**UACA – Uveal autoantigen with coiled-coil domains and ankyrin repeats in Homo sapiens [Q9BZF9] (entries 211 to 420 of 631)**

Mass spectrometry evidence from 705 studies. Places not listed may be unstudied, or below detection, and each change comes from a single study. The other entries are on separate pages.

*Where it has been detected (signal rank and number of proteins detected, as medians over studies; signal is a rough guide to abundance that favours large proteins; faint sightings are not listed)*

  C-28/I2 cells	no. 1700 of 3800 (1 study)
  anterior lens capsule	no. 2000 of 5500 (1 study)
  intestinal epithelial cell monolayers	no. 2000 of 5500 (1 study)
  meningioma	no. 1300 of 2100 (1 study)
  thoracic aorta	no. 2300 of 6800 (1 study)
  skeletal muscle myotubes	no. 1600 of 3400 (2 studies, 1100 to 2100)
  OECM-1 cells	no. 2200 of 6700 (1 study)
  iris	no. 1400 of 2800 (1 study)
  KM12C cells	no. 2300 of 6800 (1 study)
  HUVEC-CS cells	no. 2100 of 5900 (1 study)
  thyroid gland	no. 1800 of 4100 (2 studies, 1200 to 2300)
  metastatic pancreatic ductal adenocarcinoma tumor	no. 2300 of 7000 (1 study)
  prostate cancer organoids	no. 2300 of 7100 (1 study)
  EA.hy926 cells	no. 2500 of 7900 (2 studies, 1800 to 3200)
  induced hepatocytes	no. 2100 of 5900 (1 study)
  dermal microvascular endothelial cells	no. 2300 of 6700 (2 studies, 490 to 4100)
  pancreatic tumor stroma	no. 1200 of 1900 (1 study)
  colorectal adenoma	no. 2000 of 5200 (2 studies, 590 to 3500)
  COR-L24 cells	no. 2600 of 8500 (1 study)
  cytotrophoblast progenitor cells	no. 1500 of 2900 (1 study)
  LPS141 cells	no. 2300 of 6600 (1 study)
  gastric cancer cell lines	no. 2500 of 7500 (1 study)
  lung	no. 1700 of 3400 (7 studies, 840 to 5700)
  keratinocytes	no. 1900 of 4300 (3 studies, 800 to 3300)
  bronchial epithelial cells	no. 2100 of 5500 (1 study)
  Calu-3 cells (Homo sapiens with Severe acute respiratory syndrome coronavirus 2)	no. 2500 of 7400 (4 studies, 720 to 4400)
  liver endothelial cells	no. 2700 of 8400 (1 study)
  kidney endothelial cells	no. 2700 of 8500 (1 study)
  embryonic stem cells	no. 2600 of 8100 (4 studies, 970 to 5000)
  peripheral blood mononuclear cells	no. 2300 of 6500 (2 studies, 1300 to 3400)
  lung endothelial cells	no. 2700 of 8500 (1 study)
  bronchial epithelial cells (Homo sapiens with Severe acute respiratory syndrome coronavirus 2)	no. 2200 of 5400 (1 study)
  melanoma	no. 2600 of 7400 (2 studies, 1700 to 3400)
  MCF-7 cells	no. 2400 of 6400 (19 studies, middle half 1500 to 3100)
  BLM cells	no. 2600 of 7700 (1 study)
  breast	no. 2400 of 6600 (2 studies, 2400 to 2500)
  SK-OV-3 cells	no. 2000 of 4400 (4 studies, 1200 to 2600)
  HCCLM3 cells	no. 2300 of 5800 (1 study)
  femoral artery	no. 1800 of 3600 (1 study)
  iPSC-derived cardiomyocytes	no. 2400 of 6200 (3 studies, 2400 to 3700)
  SK-N-SH cells	no. 1800 of 3300 (1 study)
  cardiac endothelial cells	no. 2800 of 8400 (1 study)
  SK-MEL-147 cells	no. 2700 of 8000 (1 study)
  organotypic epidermis	no. 2500 of 6700 (1 study)
  lung microvascular endothelial cells	no. 2100 of 4600 (1 study)
  bronchial epithelial cells (Homo sapiens with Severe acute respiratory syndrome-related coronavirus)	no. 2300 of 5400 (1 study)
  endothelial cells	no. 2000 of 4300 (1 study)
  CD34+ hematopoietic stem/progenitor cells	no. 2600 of 7000 (1 study)
  VCaP cells	no. 2600 of 7100 (1 study)
  SCC61 cells	no. 1800 of 3300 (1 study)
  H1975 cells	no. 1700 of 3000 (1 study)
  MO3.13 cells	no. 1400 of 2000 (1 study)
  SK-MEL-239 cells	no. 2100 of 4700 (1 study)
  HMEC-1 cells	no. 1800 of 3300 (1 study)
  MM.1S cells	no. 2600 of 6800 (3 studies, 1800 to 4300)
  Huh7 cells (Homo sapiens with Severe acute respiratory syndrome coronavirus 2)	no. 2400 of 5900 (2 studies, 450 to 4400)
  iPSC-derived astrocytes (Homo sapiens with JC polyomavirus)	no. 2800 of 7600 (1 study)
  skin	no. 1900 of 3700 (5 studies, 1300 to 3000)
  SH-SY5Y cells	no. 3000 of 8600 (8 studies, middle half 2300 to 4100)
  ovarian tumor	no. 2700 of 7300 (3 studies, 1800 to 3800)
  SK-N-SH cells (Homo sapiens with Japanese encephalitis virus)	no. 1800 of 3200 (1 study)
  HPNE cells	no. 2300 of 4900 (1 study)
  BxPC-3 cells	no. 1900 of 3400 (2 studies)
  DLD-1 cells	no. 2400 of 5600 (6 studies, 890 to 3900)
  myotubes	no. 1600 of 2500 (1 study)
  SK-N-SH cells (Homo sapiens with West Nile virus)	no. 1800 of 3200 (1 study)
  blastocyst	no. 2500 of 5800 (1 study)
  RERF-LC-KJ cells	no. 1900 of 3300 (1 study)
  trophectoderm-like cells	no. 3100 of 8600 (1 study)
  Ewing sarcoma cells	no. 2900 of 7300 (1 study)
  HEK293T cells	no. 2900 of 7400 (15 studies, middle half 2200 to 4400)
  skin organoid epidermis	no. 2800 of 7100 (1 study)
  iPSC-derived astrocytes	no. 2800 of 6800 (3 studies, 2100 to 3500)
  brain endothelial cells	no. 3100 of 8500 (1 study)
  prostate tumor orthograft (Homo sapiens with Mus musculus)	no. 1800 of 3000 (1 study)
  brain microvascular endothelial cells	no. 2400 of 4900 (5 studies, 2200 to 2800)
  HCT116 cells	no. 2600 of 6000 (23 studies, middle half 1700 to 3100)
  glioblastoma cells	no. 3200 of 8700 (2 studies, 2100 to 4300)
  intestinal organoid monolayers (Homo sapiens with microbial community)	no. 2700 of 6300 (1 study)
  HSMM-C3 cells	no. 2200 of 4100 (1 study)
  NCI-H1650 cells	no. 2000 of 3300 (1 study)
  PC-3 cells	no. 2900 of 7200 (6 studies, 1800 to 5100)
  endothelial colony forming cells	no. 3200 of 8300 (1 study)
  cholangiocytes	no. 3000 of 7500 (1 study)
  ovarian carcinoma	no. 2300 of 4400 (1 study)
  HAP1 cells	no. 2900 of 7100 (9 studies, middle half 1600 to 3800)
  U-87 MG cells	no. 3100 of 7900 (2 studies, 2100 to 4000)
  pancreas	no. 2800 of 6300 (2 studies, 1600 to 3900)
  UM-UC-3 cells	no. 2500 of 5200 (1 study)
  pancreatic cancer cells	no. 2800 of 6300 (3 studies, 1800 to 3700)
  neutrophils	no. 1700 of 2500 (1 study)
  pancreatic tumor epithelium	no. 2000 of 3200 (1 study)
  colon goblet cells	no. 2900 of 6800 (1 study)
  heart	no. 2100 of 3600 (2 studies, 1200 to 3100)
  H4 cells	no. 2600 of 5100 (1 study)
  pancreatic stroma	no. 2600 of 5300 (1 study)
  colon	no. 2500 of 4800 (3 studies, 2400 to 2800)
  olfactory neuroepithelial cells	no. 1900 of 2900 (1 study)
  SaOS-2 cells	no. 3000 of 7000 (1 study)
  skin tumor	no. 2900 of 6500 (1 study)
  A375 cells	no. 2800 of 6100 (11 studies, middle half 2000 to 3500)
  colon mucosa	no. 2200 of 3700 (4 studies, 1000 to 2900)
  carotid atherosclerotic plaque	no. 2400 of 4400 (1 study)
  143B cells	no. 2500 of 4500 (1 study)
  IMR-90 cells	no. 3200 of 7500 (1 study)
  hESC-derived organoids	no. 3100 of 7200 (1 study)
  A2780 cells	no. 3200 of 7300 (3 studies, 2600 to 3400)
  MFM223 and MDA-MB-231 cells	no. 3100 of 6900 (1 study)
  BT40 cells	no. 2500 of 4600 (1 study)
  cerebral organoids	no. 3100 of 6900 (2 studies, 2400 to 3800)
  U2OS cells	no. 3100 of 7000 (10 studies, middle half 2400 to 3800)
  prefrontal cortex	no. 3400 of 8500 (1 study)
  SW480 cells	no. 3100 of 6900 (7 studies, 1400 to 3600)
  UPMD2 cells	no. 2100 of 3200 (1 study)
  muscle-tendon tissue	no. 2100 of 3000 (1 study)
  BT-474 cells	no. 2800 of 5600 (3 studies, 1500 to 5600)
  blood outgrowth endothelial cells	no. 3500 of 8300 (1 study)
  Huh7 cells (Homo sapiens with MERS coronavirus)	no. 3200 of 6900 (1 study)
  SK-BR-3 cells	no. 2900 of 5700 (2 studies, 2700 to 3100)
  adrenal gland	no. 3200 of 6900 (2 studies, 2500 to 3800)
  Huh7 cells	no. 3300 of 7500 (8 studies, middle half 3000 to 4400)
  ovarian clear cell carcinoma cells	no. 3000 of 6100 (1 study)
  HBEC3-KT cells	no. 2600 of 4600 (1 study)
  ECRF24 cells	no. 2200 of 3300 (1 study)
  ES-2 cells	no. 2700 of 4800 (1 study)
  Calu-3 cells	no. 3400 of 7400 (2 studies, 2400 to 4300)
  CaOV3 cells	no. 2800 of 5000 (1 study)
  T-REx-293 cells	no. 3700 of 8900 (1 study)
  articular chondrocytes	no. 3300 of 7200 (1 study)
  bone marrow mesenchymal progenitor cells	no. 2300 of 3500 (1 study)
  HepG2 cells	no. 3600 of 8200 (9 studies, middle half 3400 to 5300)
  Huh7 cells (Homo sapiens with SARS coronavirus)	no. 3200 of 6500 (1 study)
  A549-ACE2 cells (Homo sapiens with Severe acute respiratory syndrome coronavirus 2)	no. 3000 of 5700 (3 studies, 440 to 3600)
  JHOC-5 cells	no. 3300 of 6900 (2 studies, 3100 to 3500)
  germinal vesicle oocytes	no. 3100 of 6000 (1 study)
  kidney organoids	no. 2500 of 3800 (2 studies, 2100 to 2900)
  stem cell-derived cardiomyocyte aggregates	no. 2500 of 4000 (1 study)
  transplanted colon organoids	no. 2800 of 4700 (1 study)
  breast tumor	no. 3000 of 5700 (2 studies, 1400 to 4700)
  head and neck squamous cell carcinoma tumor	no. 3900 of 9200 (1 study)
  lung tumor	no. 3400 of 6800 (2 studies, 1900 to 4900)
  umbilical vein endothelial cells	no. 3100 of 5900 (2 studies, 2500 to 3700)
  SCC13 cells	no. 2700 of 4400 (1 study)
  SW620 cells	no. 3400 of 6800 (3 studies, 2500 to 3600)
  nasal mucosa	no. 2600 of 4000 (1 study)
  kidney tubules	no. 2900 of 5000 (1 study)
  HT-29 cells	no. 3800 of 8300 (4 studies, 220 to 4500)
  prostate cancer cells	no. 3800 of 8400 (2 studies, 2600 to 5000)
  HUVEC	no. 3600 of 7500 (4 studies, 1200 to 3800)
  RKO cells	no. 3500 of 7000 (1 study)
  induced pluripotent stem cells	no. 3700 of 7700 (11 studies, middle half 2800 to 4700)
  Merkel cell carcinoma xenograft tumor (Homo sapiens with Mus musculus)	no. 4300 of 11000 (1 study)
  lung adenocarcinoma cells	no. 3500 of 7100 (2 studies, 1400 to 5600)
  RH36 cells	no. 2700 of 4300 (1 study)
  bladder cancer cell lines	no. 2900 of 4900 (1 study)
  PEO1 cells	no. 3400 of 6300 (1 study)
  DKFZ-BT66 cells	no. 3200 of 5700 (1 study)
  AC16 cells	no. 3400 of 6500 (2 studies, 3300 to 3500)
  MCF10A cells	no. 3600 of 7200 (5 studies, 1900 to 4000)
  colon cancer cells	no. 3300 of 6100 (1 study)
  A549-ACE2 cells (Homo sapiens with Severe acute respiratory syndrome-related coronavirus)	no. 3200 of 5700 (1 study)
  HEK293 cells	no. 3600 of 7100 (19 studies, middle half 2900 to 4300)
  TEX cells	no. 3500 of 6800 (1 study)
  OV81.2 cells	no. 3600 of 7200 (1 study)
  H1299 cells	no. 3700 of 7500 (2 studies, 2900 to 4500)
  aortic valve	no. 2700 of 3800 (1 study)
  HMC3 cells	no. 3900 of 8100 (2 studies, 2800 to 5000)
  H441 cells	no. 3800 of 7700 (2 studies, 3800 to 3900)
  iPSC-derived neural cells	no. 4000 of 8300 (1 study)
  Flp-In T-REx 293 cells	no. 4000 of 8300 (1 study)
  liver	no. 3400 of 6000 (6 studies, 1900 to 4200)
  ERα-CALUX cells	no. 3000 of 4700 (1 study)
  SEM cells	no. 4000 of 8100 (1 study)
  EGI-1 cells	no. 3400 of 5800 (1 study)
  D283 Med cells	no. 4400 of 9600 (1 study)
  NCI-H292 cells	no. 3400 of 6000 (1 study)
  THP-1 macrophages (Homo sapiens with Vaccinia virus)	no. 3800 of 7200 (1 study)
  KYSE-270 cells	no. 4100 of 8300 (1 study)
  granulosa cells	no. 3200 of 5200 (2 studies)
  exocrine pancreas parenchyma	no. 3500 of 5900 (1 study)
  medulloblastoma	no. 3800 of 7200 (1 study)
  Huh1 cells	no. 3500 of 5900 (2 studies, 2600 to 4400)
  H9 embryonic stem cells	no. 3100 of 4600 (1 study)
  bronchoalveolar lavage fluid	no. 3100 of 4600 (1 study)
  left ventricle	no. 3600 of 6200 (3 studies, 1400 to 3900)
  stem cell-derived cerebral organoids	no. 3400 of 5600 (1 study)
  THP-1 macrophages	no. 3900 of 7100 (1 study)
  293T cells	no. 4100 of 7600 (1 study)
  U937 cells	no. 3600 of 5800 (2 studies, 2700 to 4500)
  MV4-11 cells	no. 3600 of 6000 (2 studies, 1300 to 6000)
  LS174T cells	no. 3600 of 6000 (1 study)
  293T cells (Homo sapiens with Severe acute respiratory syndrome coronavirus 2)	no. 4200 of 7600 (1 study)
  RPMI 8226 cells	no. 3300 of 4900 (1 study)
  liver metastasis	no. 4000 of 7000 (1 study)
  NCI-H2030 cells	no. 3900 of 6200 (1 study)
  Jurkat cells	no. 4400 of 7600 (4 studies, 3100 to 4900)
  DKFZ-BT40 cells	no. 3800 of 5600 (1 study)
  OVCAR-3 cells	no. 4800 of 8700 (2 studies, 4300 to 5200)
  T-ALL cells	no. 4500 of 7500 (1 study)
  PSN1 cells	no. 4900 of 8900 (1 study)
  KBM-7 cells	no. 4600 of 7500 (1 study)
  LNCaP cells	no. 4300 of 6500 (4 studies, 2500 to 5300)
  Flp-In 293 cells	no. 4600 of 7700 (1 study)
  iPS cells	no. 4500 of 7100 (2 studies, 2800 to 6200)
  RCC4 cells	no. 4300 of 6300 (1 study)
  OV231 cells	no. 4600 of 7200 (1 study)
  patient-derived tumoroids	no. 4400 of 6600 (1 study)
  NCI-H929 cells	no. 5000 of 8500 (1 study)
  MelJuSo cells	no. 4500 of 6700 (1 study)
  SW1463 cells	no. 5400 of 8600 (1 study)